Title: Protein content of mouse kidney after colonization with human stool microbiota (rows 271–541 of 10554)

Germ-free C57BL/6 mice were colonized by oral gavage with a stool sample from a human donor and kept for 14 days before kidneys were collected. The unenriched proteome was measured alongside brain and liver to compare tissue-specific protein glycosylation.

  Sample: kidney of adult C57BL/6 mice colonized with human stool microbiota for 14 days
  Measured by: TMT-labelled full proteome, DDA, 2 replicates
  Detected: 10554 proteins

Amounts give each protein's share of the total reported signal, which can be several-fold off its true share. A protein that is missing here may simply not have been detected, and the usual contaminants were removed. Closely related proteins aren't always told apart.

gene name,share (%)
Anxa2,0.062
Macf1,0.062
Hnrnpk,0.062
Hspa4,0.062
H2ac21,0.061
Cisd1,0.061
Etfdh,0.061
Asl,0.061
Acaa1b,0.061
Lmna,0.061
Lrpap1,0.061
Cct3,0.06
Mtarc2,0.06
Grhpr,0.059
Eif5a,0.059
Rplp0,0.058
Cald1,0.058
Fabp3,0.057
Gatd3,0.057
Mccc1,0.057
Vdac3,0.057
Ndufa9,0.057
Uqcrb,0.056
Gcdh,0.056
Mug1,0.056
H1-0,0.055
Eea1,0.055
Dab2,0.055
Txn,0.055
Atp6v1e1,0.055
Cubn,0.055
Slc12a1,0.055
Ces2c,0.055
Serpina1e,0.055
Ndufs3,0.055
Acad10,0.055
Opa1,0.054
Atp2a2,0.054
Calb1,0.054
Oplah,0.054
Pabpc1,0.054
Haao,0.054
Rps4x,0.054
Gpx1,0.054
Eif3a,0.054
Slc4a1,0.053
Fah,0.053
Hdlbp,0.053
Pbld1,0.053
Krt8,0.053
Idh3b,0.052
Pgam1,0.052
Hykk,0.052
Rps16,0.051
Tagln2,0.051
Bsg,0.051
Inmt,0.051
Mup10,0.051
Gpx3,0.051
Acox2,0.051
Cct5,0.051
Ganab,0.05
Akr1c14,0.05
Ces1d,0.05
Ywhag,0.05
Slc25a10,0.05
Rps2,0.05
Hoga1,0.05
Bcap31,0.05
Hibch,0.05
Apeh,0.049
Abhd14b,0.049
Got1,0.049
Adh5,0.049
Ap2a2,0.049
Cobll1,0.049
Cct8,0.049
Pter,0.049
Myh11,0.049
Abcg2,0.049
Lamb1,0.049
Ndrg1,0.049
Rpn1,0.049
Rpl28,0.049
Npm1,0.048
Pdcd6ip,0.048
Tubb2a,0.048
Myo1c,0.048
Pfn1,0.047
Myo7b,0.047
Sult1d1,0.047
Ehd1,0.047
Atad3a,0.047
Ndufv1,0.047
Gsta5,0.047
Csad,0.047
Gcn1,0.046
Ddt,0.046
Rpl4,0.046
Idh3g,0.046
Hmgcl,0.046
Pcbd1,0.046
Rpl8,0.046
Rpl7,0.046
Ctnna1,0.045
Tln2,0.045
Acy1,0.045
Lama5,0.045
Mylk,0.045
Decr1,0.045
Calm1,0.045
Lrba,0.045
Cct4,0.045
Aldh5a1,0.044
Bdh2,0.044
Nat8f1,0.044
Ppa2,0.044
Mep1b,0.044
Sec31a,0.044
Snd1,0.044
Gdi2,0.044
Cth,0.044
Stip1,0.044
Rps11,0.043
Clybl,0.043
Hsd17b11,0.043
Dmgdh,0.043
Tpr,0.043
Hyou1,0.043
Gpd2,0.043
Slc25a11,0.042
Cox7b,0.042
Acaca,0.042
Slc3a2,0.042
Rps18,0.042
Eif4a1,0.042
Pls3,0.042
Sfpq,0.041
Dst,0.041
Ugt1a7,0.041
Rab11a,0.041
Itpr1,0.041
Sfxn1,0.041
Epb41l3,0.041
Sptbn2,0.04
Mapt,0.04
Mlec,0.04
Prdx3,0.04
Afg3l2,0.04
Atp11a,0.04
Spr,0.04
Cyp2j5,0.04
Ddx5,0.04
Aldh8a1,0.04
Gsn,0.04
Aldh3a2,0.04
Esd,0.039
Kif5b,0.039
Ak4,0.039
Hist1h2af,0.039
Dcxr,0.039
Xylb,0.039
Sepsecs,0.039
Atp6v1h,0.039
Ank3,0.039
Ndufab1,0.039
Sptb,0.039
Eef1g,0.039
Ndufv2,0.039
Atp6v1c1,0.039
Try5,0.039
Eif4g1,0.039
Thnsl2,0.038
Hmgb1,0.038
Rps19,0.038
Myo18a,0.038
Mccc2,0.038
Ndufs2,0.038
Fga,0.038
Pgd,0.038
Cluh,0.038
Cfl1,0.038
Ugp2,0.038
Rps25,0.038
Rpl7a,0.038
Cttn,0.038
Echdc2,0.037
Spta1,0.037
Letm1,0.037
Gstk1,0.037
Pebp1,0.037
Cand1,0.037
Ppib,0.037
Rpl13,0.037
Chchd3,0.037
Rpl10a,0.037
Fmo1,0.037
Mpc2,0.037
Oat,0.037
Macroh2a1,0.037
Eci1,0.037
Acsf3,0.037
Pcbp1,0.037
Rpl21,0.037
Ap2m1,0.037
Golgb1,0.037
Slc25a4,0.036
Aqp1,0.036
Wdr1,0.036
Hnrnpa3,0.036
Tpm1,0.036
Iqgap1,0.036
Mmut,0.036
Cct6a,0.036
Lasp1,0.036
Tpt1,0.036
Lmnb1,0.035
Enpep,0.035
Acsm1,0.035
Ap2b1,0.035
Ndufa10,0.035
Psmd2,0.035
Arcn1,0.035
Rpl19,0.035
Abat,0.035
Acot1,0.035
Rpl23a,0.035
Nampt,0.035
Krt18,0.035
Nsfl1c,0.034
Syne2,0.034
Msra,0.034
Map4,0.034
Acot12,0.034
Hnrnpm,0.034
Eci2,0.034
Agps,0.034
Dnajc13,0.033
Cryzl2,0.033
Samm50,0.033
Hibadh,0.033
Pitrm1,0.033
Vps13c,0.033
Slc25a20,0.033
Acat3,0.033
Vapa,0.033
Hpx,0.033
Dglucy,0.033
Rpl17,0.032
Mif,0.032
Tst,0.032
Nid1,0.032
Myh14,0.032
Eprs1,0.032
Pccb,0.032
Uso1,0.032
Aars1,0.032
Eif4b,0.032
Rpl12,0.032
Tomm70,0.032
Pdia4,0.032
Cgnl1,0.031
Sqor,0.031
Lamb2,0.031
Cct7,0.031
Apoa4,0.031
Cyb5r3,0.031
Ddx39b,0.031
Psmd1,0.031
Ilk,0.031
Ranbp2,0.031